Proteins co-purifying with MS2-tagged bglG mRNA from Escherichia coli minicells

Minicells are small, chromosome-free cells that bud off near the poles of certain Escherichia coli strains, so they hold mainly the contents of the cell poles. Cells expressed MS2 coat protein fused to GFP together with the bglG transcript carrying MS2-binding sites. The tagged RNA and its associated proteins were captured from isolated minicells with anti-GFP antibodies and compared with captures from cells expressing the MS2-binding sites alone, without an mRNA. BglG is an RNA-binding antiterminator that controls the beta-glucoside (bgl) operon.

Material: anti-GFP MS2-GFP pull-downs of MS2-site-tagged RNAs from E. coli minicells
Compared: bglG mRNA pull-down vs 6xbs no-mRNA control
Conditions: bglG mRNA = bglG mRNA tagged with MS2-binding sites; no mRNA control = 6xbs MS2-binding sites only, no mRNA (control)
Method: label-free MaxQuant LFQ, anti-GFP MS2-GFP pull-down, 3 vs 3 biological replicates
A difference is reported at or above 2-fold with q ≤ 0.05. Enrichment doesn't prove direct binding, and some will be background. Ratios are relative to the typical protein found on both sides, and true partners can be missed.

Of 973 proteins compared, 5 were enriched.

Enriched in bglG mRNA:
gene,fold_change
yieL,5.4×
hcxB,3.2×
trg,2.2×

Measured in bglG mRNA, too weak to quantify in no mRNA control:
gene,replicates_detected
rpmI,3/3
bglG,3/3

BglG, the product of the tagged transcript itself, was detected in the bglG captures but not in the controls, consistent with the bait being pulled down. Trg, a methyl-accepting chemoreceptor, and ribosomal protein bL35 are proteins known to concentrate at the cell poles. Much of this enrichment also appears in captures of a different polar mRNA, so some of it may reflect general association with polar transcripts rather than a bglG-specific interaction.